## Effect of raised salinity on compatible solutes in Nitzschia lecointei grown at -1 °C

The sea-ice diatom Nitzschia lecointei was grown at -1 °C in seawater of salinity 41 or 32. A salinity of 41 mimics the concentration of salts in brine as sea ice forms. Intracellular betaines, DMSP and free amino acids were measured by targeted HILIC LC-MS in positive ion mode.

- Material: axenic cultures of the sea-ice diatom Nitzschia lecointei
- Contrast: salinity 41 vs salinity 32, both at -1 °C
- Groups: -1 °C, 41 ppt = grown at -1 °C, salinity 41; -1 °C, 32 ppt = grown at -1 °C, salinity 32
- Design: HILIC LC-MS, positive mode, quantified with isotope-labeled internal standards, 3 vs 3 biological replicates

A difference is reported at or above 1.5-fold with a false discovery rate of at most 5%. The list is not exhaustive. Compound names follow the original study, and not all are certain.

Of 28 compounds compared, 2 were higher and 1 lower in “-1 °C, 41 ppt” than in “-1 °C, 32 ppt”.

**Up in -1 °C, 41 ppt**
name,factor,replicates_agreeing
trans-4-Hydroxyproline,2.4×,3/3
Proline,2.1×,3/3

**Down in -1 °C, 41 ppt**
compound,factor,replicates_agreeing
Carnitine,1.7×,3/3

Proline, a classic compatible solute, and its derivative trans-4-hydroxyproline both rise at the higher salinity, while carnitine falls.